NUP192 – Nucleoporin NUP192, Chaetomium thermophilum [G0S4T0]

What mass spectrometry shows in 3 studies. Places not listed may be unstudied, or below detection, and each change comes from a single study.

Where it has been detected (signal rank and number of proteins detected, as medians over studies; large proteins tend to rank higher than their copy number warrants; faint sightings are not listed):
cultured cells  no. 1900 of 5000 (1 study)

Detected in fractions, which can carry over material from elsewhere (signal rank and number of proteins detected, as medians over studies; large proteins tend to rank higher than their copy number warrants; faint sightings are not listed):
cultured cells, high-molecular-weight SEC fractions  no. 790 of 3000 (1 study)

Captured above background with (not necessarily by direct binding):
Naa15 pull-down vs untagged wild-type control [IgG-Sepharose TAP pull-outs from mycelium of Chaetomium thermophilum]: 4.8x (n=3)